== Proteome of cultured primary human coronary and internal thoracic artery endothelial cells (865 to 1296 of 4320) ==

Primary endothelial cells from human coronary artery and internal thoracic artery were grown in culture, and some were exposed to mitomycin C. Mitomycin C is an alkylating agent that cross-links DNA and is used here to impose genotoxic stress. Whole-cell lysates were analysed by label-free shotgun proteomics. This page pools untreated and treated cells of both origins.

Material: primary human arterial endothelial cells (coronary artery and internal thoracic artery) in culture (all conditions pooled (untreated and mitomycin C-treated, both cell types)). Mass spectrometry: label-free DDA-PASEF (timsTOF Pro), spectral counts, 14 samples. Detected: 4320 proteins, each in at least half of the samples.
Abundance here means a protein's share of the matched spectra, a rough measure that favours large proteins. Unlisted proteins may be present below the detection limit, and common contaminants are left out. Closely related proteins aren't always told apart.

865. AP1B1	330 ppm
866. FUS	330 ppm
867. SERPINB1	330 ppm
868. MAT2B	330 ppm
869. WASHC2C	330 ppm
870. RPL17	330 ppm
871. ANXA7	330 ppm
872. PDCD11	330 ppm
873. PDHA1	330 ppm
874. CSNK2A2	330 ppm
875. FKBP5	330 ppm
876. KDR	330 ppm
877. TPM3	330 ppm
878. PEPD	330 ppm
879. EMD	330 ppm
880. COPS6	330 ppm
881. COTL1	330 ppm
882. SORBS2	330 ppm
883. NSDHL	330 ppm
884. EPB41L2	330 ppm
885. SBDS	320 ppm
886. SLC25A24	320 ppm
887. RAC1	320 ppm
888. LMAN1	320 ppm
889. GLS	320 ppm
890. NSFL1C	320 ppm
891. STOML2	320 ppm
892. AIMP1	320 ppm
893. TUBB3	320 ppm
894. MDH1	320 ppm
895. CMPK1	320 ppm
896. NDUFS2	320 ppm
897. TGFBR2	320 ppm
898. SERPINB8	320 ppm
899. CUL1	320 ppm
900. TPM1	320 ppm
901. TTLL12	320 ppm
902. MCM6	320 ppm
903. H2BC21	320 ppm
904. SMS	320 ppm
905. SAE1	320 ppm
906. SEC23IP	320 ppm
907. PRDX2	320 ppm
908. SPTLC1	320 ppm
909. UAP1	320 ppm
910. UFL1	310 ppm
911. PPM1F	310 ppm
912. FKBP1A	310 ppm
913. TPT1	310 ppm
914. API5	310 ppm
915. APRT	310 ppm
916. RSU1	310 ppm
917. RPL13A	310 ppm
918. COPS2	310 ppm
919. PRKAR2B	310 ppm
920. PRMT5	310 ppm
921. STRN	310 ppm
922. RALY	310 ppm
923. CNP	310 ppm
924. ARHGEF7	310 ppm
925. RPS27A	310 ppm
926. PSME1	310 ppm
927. DYNLL1	310 ppm
928. GBF1	310 ppm
929. PRPS1	310 ppm
930. DST	310 ppm
931. SKIC3	310 ppm
932. DEK	310 ppm
933. ATP5PO	310 ppm
934. IKBIP	310 ppm
935. DIS3	310 ppm
936. UBE2K	310 ppm
937. LRRC8A	310 ppm
938. RPL10	310 ppm
939. HNRNPDL	310 ppm
940. RPS6KA3	310 ppm
941. SNCA	310 ppm
942. RPL23	310 ppm
943. RAP1B	300 ppm
944. MYO1E	300 ppm
945. NMT1	300 ppm
946. ME2	300 ppm
947. PDS5A	300 ppm
948. RAB11B	300 ppm
949. GRN	300 ppm
950. CBR1	300 ppm
951. POR	300 ppm
952. TARDBP	300 ppm
953. ARPC1A	300 ppm
954. TRIM16	300 ppm
955. UBE2L3	300 ppm
956. TP53I3	300 ppm
957. DTYMK	300 ppm
958. GOLGA3	300 ppm
959. ILVBL	300 ppm
960. NUDT21	300 ppm
961. EDC4	300 ppm
962. TUBB4B	300 ppm
963. ATP5PD	300 ppm
964. FKBP10	300 ppm
965. LPP	300 ppm
966. ARPC3	300 ppm
967. RPL30	300 ppm
968. ITGA3	300 ppm
969. RPS15A	300 ppm
970. SUGT1	300 ppm
971. MCM5	300 ppm
972. ARHGAP1	300 ppm
973. ERP29	300 ppm
974. SMC1A	300 ppm
975. ERP44	300 ppm
976. FXR1	300 ppm
977. FKBP3	300 ppm
978. GTF2I	300 ppm
979. SCRN1	300 ppm
980. EIF5	300 ppm
981. PPP1R18	290 ppm
982. PYCR1	290 ppm
983. MAPRE2	290 ppm
984. S100A10	290 ppm
985. PMPCA	290 ppm
986. NPLOC4	290 ppm
987. HNRNPA0	290 ppm
988. CDC42BPA	290 ppm
989. SEPTIN9	290 ppm
990. MAN2A1	290 ppm
991. NCEH1	290 ppm
992. RPL14	290 ppm
993. ARHGAP29	290 ppm
994. PPP5C	290 ppm
995. HINT1	290 ppm
996. SNRPB	290 ppm
997. PCMT1	290 ppm
998. ITGB3	290 ppm
999. PABPC4	290 ppm
1000. SNRPD2	290 ppm
1001. CACNA2D1	290 ppm
1002. DECR1	290 ppm
1003. SFXN3	290 ppm
1004. RPS20	290 ppm
1005. AKR1A1	290 ppm
1006. PPP1R7	290 ppm
1007. PSMD4	290 ppm
1008. TSN	290 ppm
1009. OSBP	290 ppm
1010. NOP2	290 ppm
1011. GNS	290 ppm
1012. PSPC1	290 ppm
1013. CLINT1	290 ppm
1014. PSMA4	290 ppm
1015. STAB1	290 ppm
1016. DNAJC10	290 ppm
1017. IDH3A	290 ppm
1018. ANXA11	290 ppm
1019. PRPF19	290 ppm
1020. SLC25A11	290 ppm
1021. FMNL3	290 ppm
1022. SPAG9	290 ppm
1023. NLN	280 ppm
1024. TES	280 ppm
1025. SAMHD1	280 ppm
1026. DLAT	280 ppm
1027. ARHGEF2	280 ppm
1028. ATP5PB	280 ppm
1029. GDI1	280 ppm
1030. RIGI	280 ppm
1031. SMC3	280 ppm
1032. TPD52L2	280 ppm
1033. PRSS23	280 ppm
1034. RPL26	280 ppm
1035. RPL21	280 ppm
1036. NCBP1	280 ppm
1037. STXBP3	280 ppm
1038. PSME2	280 ppm
1039. RTN4	280 ppm
1040. GIT1	280 ppm
1041. TXN	280 ppm
1042. STK24	280 ppm
1043. EFHD2	280 ppm
1044. AHCYL1	280 ppm
1045. RBBP7	280 ppm
1046. PSMD8	280 ppm
1047. CAPRIN1	280 ppm
1048. HERC4	280 ppm
1049. AKT1	280 ppm
1050. VPS4B	280 ppm
1051. SERPINB2	270 ppm
1052. KHDRBS1	270 ppm
1053. SEPTIN10	270 ppm
1054. CHP1	270 ppm
1055. RAB3GAP1	270 ppm
1056. ECI2	270 ppm
1057. GNA11	270 ppm
1058. ETFB	270 ppm
1059. DDAH1	270 ppm
1060. BSG	270 ppm
1061. SARNP	270 ppm
1062. XPO5	270 ppm
1063. TMX3	270 ppm
1064. NAE1	270 ppm
1065. RPL18	270 ppm
1066. ALCAM	270 ppm
1067. NDUFA9	270 ppm
1068. MCM4	270 ppm
1069. NDUFV1	270 ppm
1070. ASMTL	270 ppm
1071. S100A6	270 ppm
1072. GLO1	270 ppm
1073. DHX29	270 ppm
1074. MACROH2A1	270 ppm
1075. MAGED2	270 ppm
1076. COPS5	270 ppm
1077. NOS3	270 ppm
1078. PTPN23	270 ppm
1079. RPL27	270 ppm
1080. ICAM1	270 ppm
1081. SH3GLB1	270 ppm
1082. P0DN76	270 ppm
1083. NSUN2	270 ppm
1084. COX4I1	270 ppm
1085. NAP1L4	270 ppm
1086. GRPEL1	270 ppm
1087. PSMA5	270 ppm
1088. GBA1	270 ppm
1089. RPL35A	270 ppm
1090. NUDCD1	260 ppm
1091. SEC16A	260 ppm
1092. PSMB2	260 ppm
1093. HSPA4L	260 ppm
1094. DLST	260 ppm
1095. HDGFL2	260 ppm
1096. ATP5F1C	260 ppm
1097. COL4A2	260 ppm
1098. EIF2AK2	260 ppm
1099. P3H3	260 ppm
1100. TWF1	260 ppm
1101. RPL12	260 ppm
1102. MCTS1	260 ppm
1103. PCNA	260 ppm
1104. G3BP2	260 ppm
1105. NUP133	260 ppm
1106. EXOC1	260 ppm
1107. MGLL	260 ppm
1108. ACTC1	260 ppm
1109. RPL22	260 ppm
1110. ABCC1	260 ppm
1111. LNPEP	260 ppm
1112. RAB1B	260 ppm
1113. EIF4H	260 ppm
1114. AFDN	260 ppm
1115. HNRNPLL	260 ppm
1116. PTPN12	260 ppm
1117. ANKFY1	260 ppm
1118. GSS	260 ppm
1119. RRAS	260 ppm
1120. PDHB	260 ppm
1121. ASCC3	260 ppm
1122. EEF1B2	260 ppm
1123. SEC23B	260 ppm
1124. CLIP1	260 ppm
1125. RPS13	260 ppm
1126. PMPCB	260 ppm
1127. RBM39	260 ppm
1128. ADAM9	260 ppm
1129. MAGOHB	260 ppm
1130. SUB1	260 ppm
1131. CPNE1	260 ppm
1132. NDRG1	260 ppm
1133. GALK1	260 ppm
1134. PGLS	250 ppm
1135. PRXL2A	250 ppm
1136. SYNPO	250 ppm
1137. FTH1	250 ppm
1138. TPP1	250 ppm
1139. AK2	250 ppm
1140. CD59	250 ppm
1141. BANF1	250 ppm
1142. ATP6V0D1	250 ppm
1143. P4HA2	250 ppm
1144. GIPC1	250 ppm
1145. PLCB3	250 ppm
1146. SSR4	250 ppm
1147. PRRC2C	250 ppm
1148. U2SURP	250 ppm
1149. GOLGB1	250 ppm
1150. NID2	250 ppm
1151. RIC8A	250 ppm
1152. CUL3	250 ppm
1153. GOT1	250 ppm
1154. ARAP3	250 ppm
1155. H3C1	250 ppm
1156. HP1BP3	250 ppm
1157. KPNA6	250 ppm
1158. ELOC	250 ppm
1159. S100A16	250 ppm
1160. RAB32	250 ppm
1161. RAD23B	250 ppm
1162. SKIC2	250 ppm
1163. SUCLG2	250 ppm
1164. FRYL	250 ppm
1165. SCARB2	250 ppm
1166. RRP12	250 ppm
1167. PRPF31	250 ppm
1168. S100A11	250 ppm
1169. GPX4	250 ppm
1170. DNAJC3	250 ppm
1171. CHORDC1	250 ppm
1172. ERH	250 ppm
1173. HEATR1	250 ppm
1174. SNX3	250 ppm
1175. TXNL1	250 ppm
1176. FDPS	250 ppm
1177. ATXN2L	240 ppm
1178. HMGB2	240 ppm
1179. SORD	240 ppm
1180. GSTM3	240 ppm
1181. PACSIN2	240 ppm
1182. SEC13	240 ppm
1183. SH3GL1	240 ppm
1184. RANBP1	240 ppm
1185. MTAP	240 ppm
1186. SPCS2	240 ppm
1187. HNRNPH2	240 ppm
1188. EXOC5	240 ppm
1189. CSK	240 ppm
1190. NNMT	240 ppm
1191. PDP1	240 ppm
1192. CUL4A	240 ppm
1193. DNAJC7	240 ppm
1194. UMPS	240 ppm
1195. HPRT1	240 ppm
1196. HNRNPAB	240 ppm
1197. HMGB3	240 ppm
1198. PSMB3	240 ppm
1199. WDFY1	240 ppm
1200. GJA1	240 ppm
1201. CNPY2	240 ppm
1202. AP3M1	240 ppm
1203. FUBP3	240 ppm
1204. PKN2	240 ppm
1205. PNPLA6	240 ppm
1206. LYN	240 ppm
1207. PSME3	240 ppm
1208. GIMAP1	240 ppm
1209. IDI1	240 ppm
1210. SF3A2	240 ppm
1211. SUCLG1	240 ppm
1212. FGD5	240 ppm
1213. NAA50	240 ppm
1214. DNAJA1	240 ppm
1215. GIGYF2	240 ppm
1216. ABCF2	240 ppm
1217. PKN1	240 ppm
1218. GNA13	240 ppm
1219. AK3	240 ppm
1220. PRKCA	240 ppm
1221. GOLGA2	240 ppm
1222. ESYT2	240 ppm
1223. POGLUT3	240 ppm
1224. PTX3	230 ppm
1225. STT3B	230 ppm
1226. AAK1	230 ppm
1227. PSMD10	230 ppm
1228. DBI	230 ppm
1229. FAF2	230 ppm
1230. APEH	230 ppm
1231. HNRNPH3	230 ppm
1232. PRDX3	230 ppm
1233. MTCH2	230 ppm
1234. U2AF2	230 ppm
1235. STXBP2	230 ppm
1236. EXOC7	230 ppm
1237. KPNA3	230 ppm
1238. UAP1L1	230 ppm
1239. CTSC	230 ppm
1240. PITPNA	230 ppm
1241. FNDC3B	230 ppm
1242. RBM25	230 ppm
1243. CRIP2	230 ppm
1244. TBCA	230 ppm
1245. EFL1	230 ppm
1246. SRSF3	230 ppm
1247. ADD1	230 ppm
1248. SART1	230 ppm
1249. PSMB7	230 ppm
1250. DCTN4	230 ppm
1251. RAD50	230 ppm
1252. NFKB1	230 ppm
1253. ALYREF	230 ppm
1254. NRBP1	230 ppm
1255. ACADM	230 ppm
1256. RAB3GAP2	230 ppm
1257. OGA	230 ppm
1258. POP1	230 ppm
1259. GLB1	230 ppm
1260. DNAJC8	230 ppm
1261. NUDT5	230 ppm
1262. XPOT	230 ppm
1263. PTPN11	230 ppm
1264. NRP2	230 ppm
1265. TSG101	230 ppm
1266. CNBP	230 ppm
1267. AIMP2	230 ppm
1268. RIPOR1	230 ppm
1269. SLC29A1	230 ppm
1270. SEC61A1	230 ppm
1271. ADRM1	230 ppm
1272. EIF6	230 ppm
1273. MARCKS	220 ppm
1274. GRB2	220 ppm
1275. SOD1	220 ppm
1276. MRPS9	220 ppm
1277. TIGAR	220 ppm
1278. EIF3J	220 ppm
1279. H6PD	220 ppm
1280. IMPDH1	220 ppm
1281. CD44	220 ppm
1282. TRIM47	220 ppm
1283. EIF3K	220 ppm
1284. SNX9	220 ppm
1285. HGS	220 ppm
1286. TNPO3	220 ppm
1287. PBXIP1	220 ppm
1288. UBE2N	220 ppm
1289. NUCB2	220 ppm
1290. HBS1L	220 ppm
1291. EIF2B4	220 ppm
1292. PPP2R5D	220 ppm
1293. MTREX	220 ppm
1294. TRA2B	220 ppm
1295. SNRPA1	220 ppm
1296. ITGB5	220 ppm